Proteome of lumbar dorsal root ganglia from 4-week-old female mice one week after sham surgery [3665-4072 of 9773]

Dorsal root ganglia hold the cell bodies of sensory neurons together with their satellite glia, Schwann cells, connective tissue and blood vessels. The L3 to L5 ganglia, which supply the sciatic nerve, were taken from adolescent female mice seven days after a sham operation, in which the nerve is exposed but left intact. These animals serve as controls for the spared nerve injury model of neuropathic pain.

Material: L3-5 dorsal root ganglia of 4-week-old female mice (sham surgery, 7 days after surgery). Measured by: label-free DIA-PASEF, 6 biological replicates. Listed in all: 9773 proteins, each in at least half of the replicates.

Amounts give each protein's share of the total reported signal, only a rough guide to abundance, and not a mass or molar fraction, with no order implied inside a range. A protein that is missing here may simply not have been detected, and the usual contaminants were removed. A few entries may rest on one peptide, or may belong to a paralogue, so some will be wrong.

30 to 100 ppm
symbol	protein_id	protein_name
Aars2	Q14CH7	Alanine--tRNA ligase, mitochondrial
Abca6	Q8K441	ATP-binding cassette sub-family A member 6
Abcb8	Q9CXJ4	Mitochondrial potassium channel ATP-binding subunit
Acad10	Q8K370	Acyl-CoA dehydrogenase family member 10
Acsl5	Q8JZR0	Long-chain-fatty-acid--CoA ligase 5
Adgrl3	Q80TS3	Adhesion G protein-coupled receptor L3
Aida	Q8C4Q6	Axin interactor, dorsalization-associated protein
Akap2	Akap2	
Akt3	Q9WUA6	RAC-gamma serine/threonine-protein kinase
Alg10b	Q3UGP8	Dol-P-Glc:Glc(2)Man(9)GlcNAc(2)-PP-Dol alpha-1,2-glucosyltransferase
Alg5	Q9DB25	Dolichyl-phosphate beta-glucosyltransferase
Alkbh3	Q8K1E6	Alpha-ketoglutarate-dependent dioxygenase alkB homolog 3
Amfr	Q9R049	E3 ubiquitin-protein ligase AMFR
Ankra2	Q99PE2	Ankyrin repeat family A protein 2
Ap3m2	Q8R2R9	AP-3 complex subunit mu-2
Ap3s2	Q8BSZ2	AP-3 complex subunit sigma-2
Apc	Q61315	Adenomatous polyposis coli protein
Araf	P04627	Serine/threonine-protein kinase A-Raf
Arhgdib	Q61599	Rho GDP-dissociation inhibitor 2
Arhgef12	Q8R4H2	Rho guanine nucleotide exchange factor 12
Arhgef17	Q80U35	Rho guanine nucleotide exchange factor 17
Arhgef4/Arhgef9/Spata13	Q7TNR9	Rho guanine nucleotide exchange factor 4
Armc8	Q9DBR3	Armadillo repeat-containing protein 8
Armcx3	Q8BHS6	Armadillo repeat-containing X-linked protein 3
As3mt	Q91WU5	Arsenite methyltransferase
Asb6	Q91ZU1	Ankyrin repeat and SOCS box protein 6
Ascc1	Q9D8Z1	Activating signal cointegrator 1 complex subunit 1
Atp11a	P98197	Phospholipid-transporting ATPase IH
Atp8a2	P98200	Phospholipid-transporting ATPase IB
Atrx	Q61687	Transcriptional regulator ATRX
Bmp2k	Q91Z96	BMP-2-inducible protein kinase
Bnip1	Q6QD59	Vesicle transport protein SEC20
Bola1	Q9D8S9	BolA-like protein 1
Brd3/Brd4	Q8K2F0	Bromodomain-containing protein 3
C1s1	Q8CG14	Complement C1s-1 subcomponent
Ca1	P13634	Carbonic anhydrase 1
Camk1/Camk1d	Q91YS8	Calcium/calmodulin-dependent protein kinase type 1
Caskin1	Q6P9K8	Caskin-1
Casp3	P70677	Caspase-3
Cbl	P22682	E3 ubiquitin-protein ligase CBL
Ccdc25	Q78PG9	Coiled-coil domain-containing protein 25
Ccser2	Q3UHI0	Serine-rich coiled-coil domain-containing protein 2
Cd2ap	Q9JLQ0	CD2-associated protein
Cdc42ep1	Q91W92	Cdc42 effector protein 1
Cdh11	P55288	Cadherin-11
Cdk5rap2	Q8K389	CDK5 regulatory subunit-associated protein 2
Cdkn2aip	Q8BI72	CDKN2A-interacting protein
Cep120	Q7TSG1	Centrosomal protein of 120 kDa
Cfi	Q61129	Complement factor I
Cgnl1	Q6AW69	Cingulin-like protein 1
Chchd2	Q9D1L0	Coiled-coil-helix-coiled-coil-helix domain-containing protein 2
Chm	Q9QXG2	Rab proteins geranylgeranyltransferase component A 1
Clec2l	P0C7M9	C-type lectin domain family 2 member L
Clns1a	Q61189	Methylosome subunit pICln
Clspn	Q80YR7	Claspin
Clstn1	Q9EPL2	Calsyntenin-1
Cmtr1	Q9DBC3	Cap-specific mRNA (nucleoside-2'-O-)-methyltransferase 1
Cntn2	Q61330	Contactin-2
Coa3	Q9D2R6	Cytochrome c oxidase assembly factor 3 homolog, mitochondrial
Cog8	Q9JJA2	Conserved oligomeric Golgi complex subunit 8
Col6a6	Q8C6K9	Collagen alpha-6(VI) chain
Commd7	Q8BG94	COMM domain-containing protein 7
Coq8a	Q60936	Atypical kinase COQ8A, mitochondrial
Cox7a2l	Cox7a2l	
Cpped1	Q8BFS6	Serine/threonine-protein phosphatase CPPED1
Cpsf1	Q9EPU4	Cleavage and polyadenylation specificity factor subunit 1
Crbn	Q8C7D2	Protein cereblon
Crnkl1	P63154	Crooked neck-like protein 1
Csrp2	P97314	Cysteine and glycine-rich protein 2
Ctcf	Q61164	Transcriptional repressor CTCF
Ctsc	P97821	Dipeptidyl peptidase 1
Ctu2	Q3U308	Cytoplasmic tRNA 2-thiolation protein 2
Cuta	Q9CQ89	Protein CutA
Cwc15	Q9JHS9	Spliceosome-associated protein CWC15 homolog
Cygb	Q9CX80	Cytoglobin
Cyp39a1	Q9JKJ9	24-hydroxycholesterol 7-alpha-hydroxylase
Dap3	Q9ER88	Small ribosomal subunit protein mS29
Dennd10	Q9D8N2	DENN domain-containing protein 10
Dgkg	Q91WG7	Diacylglycerol kinase gamma
Dglucy	Q8BH86	D-glutamate cyclase, mitochondrial
Dhdh	Q9DBB8	Trans-1,2-dihydrobenzene-1,2-diol dehydrogenase
Dlg2	Q91XM9	Disks large homolog 2
Dnajb2	Q9QYI5	DnaJ homolog subfamily B member 2
Dock10	Q8BZN6	Dedicator of cytokinesis protein 10
Dock4	P59764	Dedicator of cytokinesis protein 4
Dpp10/Dpp6	Q6NXK7	Inactive dipeptidyl peptidase 10
Dpp6	Q9Z218	A-type potassium channel modulatory protein DPP6
Dr1	Q91WV0	Protein Dr1
Drap1	Q9D6N5	Dr1-associated corepressor
Dtymk	P97930	Thymidylate kinase
Ecsit	Q9QZH6	Evolutionarily conserved signaling intermediate in Toll pathway, mitochondrial
Efemp2	Q9WVJ9	EGF-containing fibulin-like extracellular matrix protein 2
Ehbp1	Q69ZW3	EH domain-binding protein 1
Ehmt1	Q5DW34	Histone-lysine N-methyltransferase EHMT1
Elp2	Q91WG4	Elongator complex protein 2
Elp4	Q9ER73	Elongator complex protein 4
Eogt	Q8BYW9	EGF domain-specific O-linked N-acetylglucosamine transferase
Epb41l1	Q9Z2H5	Band 4.1-like protein 1
Ercc4	Q9QZD4	DNA repair endonuclease XPF
Exoc5	Q3TPX4	Exocyst complex component 5
Exoc8	Q6PGF7	Exocyst complex component 8
Exog	Q8C163	Nuclease EXOG, mitochondrial
Exosc3	Q7TQK4	Exosome complex component RRP40
Fa2h	Q5MPP0	Fatty acid 2-hydroxylase
Fam107a	Q78TU8	Actin-associated protein FAM107A
Fam135b	Q9DAI6	Protein FAM135B
Fgfr1	P16092	Fibroblast growth factor receptor 1
Fkbp9	Q9Z247	Peptidyl-prolyl cis-trans isomerase FKBP9
Fmo5	P97872	Flavin-containing monooxygenase 5
Gab1	Q9QYY0	GRB2-associated-binding protein 1
Gap43	P06837	Neuromodulin
Gapvd1	Q6PAR5	GTPase-activating protein and VPS9 domain-containing protein 1
Gatb	Q99JT1	Glutamyl-tRNA(Gln) amidotransferase subunit B, mitochondrial
Gcdh	Q60759	Glutaryl-CoA dehydrogenase, mitochondrial
Gfpt1	P47856	Glutamine--fructose-6-phosphate aminotransferase [isomerizing] 1
Gipc1	Q9Z0G0	PDZ domain-containing protein GIPC1
Glrx	Q9QUH0	Glutaredoxin-1
Gnl2	Q99LH1	Nucleolar GTP-binding protein 2
Golt1b	Q9CR60	Vesicle transport protein GOT1B
Gorasp1	Q91X51	Golgi reassembly-stacking protein 1
Gpam	Q61586	Glycerol-3-phosphate acyltransferase 1, mitochondrial
Gpcpd1	Q8C0L9	Glycerophosphocholine phosphodiesterase GPCPD1
Gpr107	Q8BUV8	Protein GPR107
Gramd1b	Q80TI0	Protein Aster-B
Gtf3c4	Q8BMQ2	General transcription factor 3C polypeptide 4
Gtpbp4	Q99ME9	GTP-binding protein 4
Gusb	P12265	Beta-glucuronidase
H2-Aa	H2-Aa	
Hacd2	Q9D3B1	Very-long-chain (3R)-3-hydroxyacyl-CoA dehydratase 2
Hars2	Q99KK9	Histidine--tRNA ligase, mitochondrial
Hck	P08103	Tyrosine-protein kinase HCK
Hdac6	Q9Z2V5	Protein deacetylase HDAC6
Hectd1	Q69ZR2	E3 ubiquitin-protein ligase HECTD1
Hecw1	Q8K4P8	E3 ubiquitin-protein ligase HECW1
Hmbox1	Q8BJA3	Homeobox-containing protein 1
Hpcal4/Vsnl1	Q8BGZ1	Hippocalcin-like protein 4
Hspbp1	Q99P31	Hsp70-binding protein 1
Igbp1	Q61249	Immunoglobulin-binding protein 1
Igkc	P01837	Immunoglobulin kappa constant
Ik	Q9Z1M8	Protein Red
Iqsec1	Q8R0S2	IQ motif and SEC7 domain-containing protein 1
Irgq	Q8VIM9	Immunity-related GTPase family Q protein
Isca2	Q9DCB8	Iron-sulfur cluster assembly 2 homolog, mitochondrial
Itga3	Q62470	Integrin alpha-3
Itga5	P11688	Integrin alpha-5
Itgb8	Q0VBD0	Integrin beta-8
Itih4	A6X935	Inter alpha-trypsin inhibitor, heavy chain 4
Itm2c	Q91VK4	Integral membrane protein 2C
Itpr2/Itpr3	Q9Z329	Inositol 1,4,5-trisphosphate-gated calcium channel ITPR2
Jph3	Q9ET77	Junctophilin-3
Kcna2	P63141	Potassium voltage-gated channel subfamily A member 2
Kctd10	Q922M3	BTB/POZ domain-containing adapter for CUL3-mediated RhoA degradation protein 3
Kif13a	Q9EQW7	Kinesin-like protein KIF13A
Kif2b	Q8C0N1	Kinesin-like protein KIF2B
Kif3c	O35066	Kinesin-like protein KIF3C
Klc4	Q9DBS5	Kinesin light chain 4
Klhl22	Q99JN2	Kelch-like protein 22
Lactb	Q9EP89	Serine beta-lactamase-like protein LACTB, mitochondrial
Lamc3	Q9R0B6	Laminin subunit gamma-3
Lamtor5	Q9D1L9	Ragulator complex protein LAMTOR5
Las1l	A2BE28	Ribosomal biogenesis protein LAS1L
Ldb2	O55203	LIM domain-binding protein 2
Lemd3	Q9WU40	Inner nuclear membrane protein Man1
Lgals3bp	Q07797	Galectin-3-binding protein
Limk2	O54785	LIM domain kinase 2
Llgl1	Q80Y17	Lethal(2) giant larvae protein homolog 1
Lmbrd1	Q8K0B2	Lysosomal cobalamin transport escort protein LMBD1
Lsm7	Q9CQQ8	U6 snRNA-associated Sm-like protein LSm7
Lsp1	P19973	Lymphocyte-specific protein 1
Lyplal1	Q3UFF7	Lysophospholipase-like protein 1
Lzts2	Q91YU6	Leucine zipper putative tumor suppressor 2
Man1a2	P39098	Mannosyl-oligosaccharide 1,2-alpha-mannosidase IB
Man1b1	A2AJ15	Endoplasmic reticulum mannosyl-oligosaccharide 1,2-alpha-mannosidase
Manba	Q8K2I4	Beta-mannosidase
Mark2	Q05512	Serine/threonine-protein kinase MARK2
Mast1	Q9R1L5	Microtubule-associated serine/threonine-protein kinase 1
Maz/Patz1	P56671	Myc-associated zinc finger protein
Mdp1	Q9D967	Magnesium-dependent phosphatase 1
Memo1	Q91VH6	Protein MEMO1
Mff	Q6PCP5	Mitochondrial fission factor
Mfsd10	Q9D2V8	Major facilitator superfamily domain-containing protein 10
Mindy1	Q76LS9	Ubiquitin carboxyl-terminal hydrolase MINDY-1
Mindy3	Q9CV28	Ubiquitin carboxyl-terminal hydrolase MINDY-3
Mmgt1	Q8K273	ER membrane protein complex subunit 5
Mms19	Q9D071	MMS19 nucleotide excision repair protein homolog
Mon2	Q80TL7	Protein MON2 homolog
Mospd2	Q9CWP6	Motile sperm domain-containing protein 2
Mrc2	Q64449	C-type mannose receptor 2
Mrpl10	Q3TBW2	Large ribosomal subunit protein uL10m
Mrpl15	Q9CPR5	Large ribosomal subunit protein uL15m
Mrpl2	Q9D773	Large ribosomal subunit protein uL2m
Mrpl22	Q8BU88	Large ribosomal subunit protein uL22m
Mrpl24	Q9CQ06	Large ribosomal subunit protein uL24m
Mrpl45	Q9D0Q7	Large ribosomal subunit protein mL45
Mrpl50	Q8VDT9	Large ribosomal subunit protein mL50
Mrpl55	Q9CZ83	Large ribosomal subunit protein mL55
Mrps11	Q9DCA2	Small ribosomal subunit protein uS11m
Mrps16	Q9CPX7	Small ribosomal subunit protein bS16m
Mrps21	P58059	Small ribosomal subunit protein bS21m
Mrps25	Q9D125	Small ribosomal subunit protein mS25
Mrtfb	P59759	Myocardin-related transcription factor B
mt-Co3	P00416	Cytochrome c oxidase subunit 3
Mtss1/Mtss2	Q8R1S4	Protein MTSS 1
Mul1	Q8VCM5	Mitochondrial ubiquitin ligase activator of NFKB 1
Mxra8	Q9DBV4	Matrix remodeling-associated protein 8
Myo9b	Q9QY06	Unconventional myosin-IXb
Naa20	P61600	N-alpha-acetyltransferase 20
Nasp	Q99MD9	Nuclear autoantigenic sperm protein
Nat8l	Q3UGX3	N-acetylaspartate synthetase
Nckipsd	Q9ESJ4	NCK-interacting protein with SH3 domain
Nfic	P70255	Nuclear factor 1 C-type
Ngp	O08692	Neutrophilic granule protein
Nhlrc2	Q8BZW8	NHL repeat-containing protein 2
Nkx2-5	P42582	Homeobox protein Nkx-2.5
Nln	Q91YP2	Neurolysin, mitochondrial
Nlrx1	Q3TL44	NLR family member X1
Noa1	Q9JJG9	Nitric oxide-associated protein 1
Nol11	Q8BJW5	Nucleolar protein 11
Nosip	Q9D6T0	Nitric oxide synthase-interacting protein
Nrbp1	Q99J45	Nuclear receptor-binding protein
Nt5c2	Q3V1L4	Cytosolic purine 5'-nucleotidase
Ntmt1	Q8R2U4	N-terminal Xaa-Pro-Lys N-methyltransferase 1
Nubp1	Q9R060	Cytosolic Fe-S cluster assembly factor NUBP1
Nudt2	P56380	Bis(5'-nucleosyl)-tetraphosphatase [asymmetrical]
Nudt4	Q8R2U6	Diphosphoinositol polyphosphate phosphohydrolase 2
Nudt7	Q99P30	Peroxisomal coenzyme A diphosphatase NUDT7
Nudt9	Q8BVU5	ADP-ribose pyrophosphatase, mitochondrial
Nup35	Q8R4R6	Nucleoporin NUP35
P2ry12	Q9CPV9	P2Y purinoceptor 12
Padi2	Q08642	Protein-arginine deiminase type-2
Paf1	Q8K2T8	RNA polymerase II-associated factor 1 homolog
Parl	Q5XJY4	Presenilin-associated rhomboid-like protein, mitochondrial
Parvb	Q9ES46	Beta-parvin
Paxbp1	P58501	PAX3- and PAX7-binding protein 1
Pcnt	P48725	Pericentrin
Pdcl3	Q8BVF2	Phosducin-like protein 3
Pdk2	Q9JK42	[Pyruvate dehydrogenase (acetyl-transferring)] kinase isozyme 2, mitochondrial
Pdpk1	Q9Z2A0	3-phosphoinositide-dependent protein kinase 1
Pdzd8	B9EJ80	PDZ domain-containing protein 8
Peg3	Q3URU2	Paternally-expressed gene 3 protein
Pex3	Q9QXY9	Peroxisomal biogenesis factor 3
Pfdn5	Q9WU28	Prefoldin subunit 5
Phf10	Q9D8M7	PHD finger protein 10
Phospho1	Q8R2H9	Phosphoethanolamine/phosphocholine phosphatase
Pik3c3	Q6PF93	Phosphatidylinositol 3-kinase catalytic subunit type 3
Pithd1	Q8BWR2	PITH domain-containing protein 1
Pitpnb	P53811	Phosphatidylinositol transfer protein beta isoform
Pitpnm1	O35954	Membrane-associated phosphatidylinositol transfer protein 1
Pla2g15	Q8VEB4	Lysosomal phospholipase A and acyltransferase
Plgrkt	Q9D3P8	Plasminogen receptor (KT)
Plrg1	Q922V4	Pleiotropic regulator 1
Plscr4	P58196	Phospholipid scramblase 4
Pmvk	Q9D1G2	Phosphomevalonate kinase
Pnkd	Q69ZP3	Probable thioesterase PNKD
Polr2b	Q8CFI7	DNA-directed RNA polymerase II subunit RPB2
Ppef1	O35655	Serine/threonine-protein phosphatase with EF-hands 1
Ppfibp1	Q8C8U0	Liprin-beta-1
Ppih	Q9D868	Peptidyl-prolyl cis-trans isomerase H
Ppm1h	Q3UYC0	Protein phosphatase 1H
Ppp1r12b	Q8BG95	Protein phosphatase 1 regulatory subunit 12B
Ppp1r37	Q8BKR5	Protein phosphatase 1 regulatory subunit 37
Ppp4c	P97470	Serine/threonine-protein phosphatase 4 catalytic subunit
Prcp	Q7TMR0	Lysosomal Pro-X carboxypeptidase
Prpf3	Q922U1	U4/U6 small nuclear ribonucleoprotein Prp3
Prpf40a	Q9R1C7	Pre-mRNA-processing factor 40 homolog A
Prpf4b	Prpf4b	
Psmb10	O35955	Proteasome subunit beta type-10
Psmg3	Q9CZH3	Proteasome assembly chaperone 3
Ptpn1	P35821	Tyrosine-protein phosphatase non-receptor type 1
Ptpra	P18052	Receptor-type tyrosine-protein phosphatase alpha
Ptpre	P49446	Receptor-type tyrosine-protein phosphatase epsilon
Ptprg	Q05909	Receptor-type tyrosine-protein phosphatase gamma
Rab23	P35288	Ras-related protein Rab-23
Rabif	Q91X96	Guanine nucleotide exchange factor MSS4
Ranbp9	P69566	Ran-binding protein 9
Raver1	Q9CW46	Ribonucleoprotein PTB-binding 1
Rbbp5	Q8BX09	Retinoblastoma-binding protein 5
Rbm45	Q8BHN5	RNA-binding protein 45
Rcor3	Q6PGA0	REST corepressor 3
Rela	Q04207	Transcription factor p65
Ret	P35546	Proto-oncogene tyrosine-protein kinase receptor Ret
Rigi	Q6Q899	Antiviral innate immune response receptor RIG-I
Rmdn1	Q9DCV4	Regulator of microtubule dynamics protein 1
Rnf40	Q3U319	E3 ubiquitin-protein ligase BRE1B
Rp2	Q9EPK2	Protein XRP2
Rpa3	Q9CQ71	Replication protein A 14 kDa subunit
Rpe	Q8VEE0	Ribulose-phosphate 3-epimerase
Sbf2	E9PXF8	Myotubularin-related protein 13
Scamp2	Q9ERN0	Secretory carrier-associated membrane protein 2
Scamp4	Q9JKV5	Secretory carrier-associated membrane protein 4
Scfd2	Q8BTY8	Sec1 family domain-containing protein 2
Scyl1	Q9EQC5	N-terminal kinase-like protein
Scyl2	Q8CFE4	SCY1-like protein 2
Sdhd	Q9CXV1	Succinate dehydrogenase [ubiquinone] cytochrome b small subunit, mitochondrial
Secisbp2l	Q6A098	Selenocysteine insertion sequence-binding protein 2-like
Selenoo	Q9DBC0	Protein adenylyltransferase SelO, mitochondrial
Serpina3n	Q91WP6	Serine protease inhibitor A3N
Serpind1	P49182	Heparin cofactor 2
Serpini1	O35684	Neuroserpin
Sez6l2	Q4V9Z5	Seizure 6-like protein 2
Sf3b6	P59708	Splicing factor 3B subunit 6
Sharpin	Q91WA6	Sharpin
Shtn1	Q8K2Q9	Shootin-1
Slc12a4/Slc12a6	Q9JIS8	Solute carrier family 12 member 4
Slc1a5	P51912	Neutral amino acid transporter B(0)
Slc25a17	O70579	Peroxisomal membrane protein PMP34
Slc25a33/Slc25a36	Q3TZX3	Solute carrier family 25 member 33
Slc25a46	Q9CQS4	Mitochondrial outer membrane protein SLC25A46
Slc29a1	Q9JIM1	Equilibrative nucleoside transporter 1
Slc35b2	Q91ZN5	Adenosine 3'-phospho 5'-phosphosulfate transporter 1
Slc66a2	Q80XM9	Solute carrier family 66 member 2
Smad1/Smad2/Smad3/…	P70340	Mothers against decapentaplegic homolog 1
Smarca4	Q3TKT4	SWI/SNF-related matrix-associated actin-dependent regulator of chromatin subfamily A member 4
Smarcb1	Q9Z0H3	SWI/SNF-related matrix-associated actin-dependent regulator of chromatin subfamily B member 1
Smarcd1	Q61466	SWI/SNF-related matrix-associated actin-dependent regulator of chromatin subfamily D member 1
Smg7	Q5RJH6	Nonsense-mediated mRNA decay factor SMG7
Smoc2	Q8CD91	SPARC-related modular calcium-binding protein 2
Smpd2	O70572	Sphingomyelin phosphodiesterase 2
Smpd4	Q6ZPR5	Sphingomyelin phosphodiesterase 4
Smtn	Q921U8	Smoothelin
Snf8	Q9CZ28	Vacuolar-sorting protein SNF8
Snx17	Q8BVL3	Sorting nexin-17
Snx33	Q4VAA7	Sorting nexin-33
Sort1	Q6PHU5	Sortilin
Spats2	Q8K1N4	Spermatogenesis-associated serine-rich protein 2
Spryd4	Q91WK1	SPRY domain-containing protein 4
Srgap2	Q91Z67	SLIT-ROBO Rho GTPase-activating protein 2
Stag1	Q9D3E6	Cohesin subunit SA-1
Stambp	Q9CQ26	STAM-binding protein
Stat2	Q9WVL2	Signal transducer and activator of transcription 2
Stat5a/Stat5b	P42230	Signal transducer and activator of transcription 5A
Stat6	P52633	Signal transducer and transcription activator 6
Stau1	Q9Z108	Double-stranded RNA-binding protein Staufen homolog 1
Stau2	Q8CJ67	Double-stranded RNA-binding protein Staufen homolog 2
Stk25	Q9Z2W1	Serine/threonine-protein kinase 25
Stk3/Stk4	Q9JI10	Serine/threonine-protein kinase 3
Stk38/Stk38l	Q91VJ4	Serine/threonine-protein kinase 38
Strbp	Q91WM1	Spermatid perinuclear RNA-binding protein
Stx17	Q9D0I4	Syntaxin-17
Stx18	Q8VDS8	Syntaxin-18
Sugp1	Q8CH02	SURP and G-patch domain-containing protein 1
Sult1a1	P52840	Sulfotransferase 1A1
Suox	Q8R086	Sulfite oxidase, mitochondrial
Supt4h1a/Supt4h1b	P63271	Transcription elongation factor SPT4-A
Supv3l1	Q80YD1	ATP-dependent RNA helicase SUPV3L1, mitochondrial
Swap70	Q6A028	Switch-associated protein 70
Syn2	Q64332	Synapsin-2
Syne3	Q4FZC9	Nesprin-3
Tacc2	Q9JJG0	Transforming acidic coiled-coil-containing protein 2
Tapt1	Q4VBD2	Transmembrane anterior posterior transformation protein 1
Tax1bp1	Q3UKC1	Tax1-binding protein 1 homolog
Tbc1d5	Q80XQ2	TBC1 domain family member 5
Tbc1d9/Tbc1d9b	Q3UYK3	TBC1 domain family member 9
Tecpr1	Q80VP0	Tectonin beta-propeller repeat-containing protein 1
Tet1	Q3URK3	Methylcytosine dioxygenase TET1
Thbd	P15306	Thrombomodulin
Thoc7	Q7TMY4	THO complex subunit 7 homolog
Timm23	Q9WTQ8	Mitochondrial import inner membrane translocase subunit Tim23
Timm29	Q8BGX2	Mitochondrial import inner membrane translocase subunit Tim29
Timp2	P25785	Metalloproteinase inhibitor 2
Tmed1	Q3V009	Transmembrane emp24 domain-containing protein 1
Tmem106b	Q80X71	Transmembrane protein 106B
Tmem120a	Q8C1E7	Transmembrane protein 120A
Tmem126b	Q9D1R1	Complex I assembly factor TMEM126B, mitochondrial
Tmem214	Q8BM55	Transmembrane protein 214
Tmem230	Q8CIB6	Transmembrane protein 230
Tmem38a	Q3TMP8	Trimeric intracellular cation channel type A
Tmem63c	Q8CBX0	Osmosensitive cation channel TMEM63C
Tnip2	Q99JG7	TNFAIP3-interacting protein 2
Tnpo2	Q99LG2	Transportin-2
Tns2	Q8CGB6	Tensin-2
Tp53bp1	P70399	TP53-binding protein 1
Trabd	Q99JY4	TraB domain-containing protein
Trappc11	B2RXC1	Trafficking protein particle complex subunit 11
Trappc12	Q8K2L8	Trafficking protein particle complex subunit 12
Trappc2l	Q9JME7	Trafficking protein particle complex subunit 2-like protein
Trip10	Q8CJ53	Cdc42-interacting protein 4
Trip12	G5E870	E3 ubiquitin-protein ligase TRIP12
Triqk	B2B9E1	Triple QxxK/R motif-containing protein
Trpv2	Q9WTR1	Transient receptor potential cation channel subfamily V member 2
Tspyl4	Q8VD63	Testis-specific Y-encoded-like protein 4
Ttc3	O88196	E3 ubiquitin-protein ligase TTC3
Tubgcp4	Q9D4F8	Gamma-tubulin complex component 4
Ube2e2/Ube2e3	Q91W82	Ubiquitin-conjugating enzyme E2 E2
Ube2g2	P60605	Ubiquitin-conjugating enzyme E2 G2
Ubqln4	Q99NB8	Ubiquilin-4
Uck2	Q99PM9	Uridine-cytidine kinase 2
Vac14	Q80WQ2	Protein VAC14 homolog
Vcan	Q62059	Versican core protein
Vps33a	Q9D2N9	Vacuolar protein sorting-associated protein 33A
Vps36	Q91XD6	Vacuolar protein-sorting-associated protein 36
Vps39	Q8R5L3	Vam6/Vps39-like protein
Washc1	Q8VDD8	WASH complex subunit 1
Washc2	Q6PGL7	WASH complex subunit 2
Wdfy2	Q8BUB4	WD repeat and FYVE domain-containing protein 2
Wdr12	Q9JJA4	Ribosome biogenesis protein WDR12
Wdr13	Q91V09	WD repeat-containing protein 13
Wdr82	Q8BFQ4	WD repeat-containing protein 82
Xpo5	Q924C1	Exportin-5
Xrcc5	P27641	X-ray repair cross-complementing protein 5
Xrn2	Q9DBR1	5'-3' exoribonuclease 2
Yars2	Q8BYL4	Tyrosine--tRNA ligase, mitochondrial
Ythdc2	B2RR83	3'-5' RNA helicase YTHDC2
Zbtb7a	O88939	Zinc finger and BTB domain-containing protein 7A
Zmat2	Q9CPW7	Zinc finger matrin-type protein 2
Znf22	Q9ERU3	Zinc finger protein 22
Zranb2	Q9R020	Zinc finger Ran-binding domain-containing protein 2
Zw10	O54692	Centromere/kinetochore protein zw10 homolog